# Ile-Pro-Pro

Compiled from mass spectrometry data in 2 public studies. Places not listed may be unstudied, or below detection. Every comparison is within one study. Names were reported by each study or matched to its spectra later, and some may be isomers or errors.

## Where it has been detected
- IMR-90 cells (Homo sapiens) | 1 study
- cultured cells (Porphyromonas gingivalis) | 1 study

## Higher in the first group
- Porphyromonas gingivalis ATCC 33277 cells grown in TSB | curcumin vs untreated, 24 h anaerobic growth in TSB | 3.1x (n=3)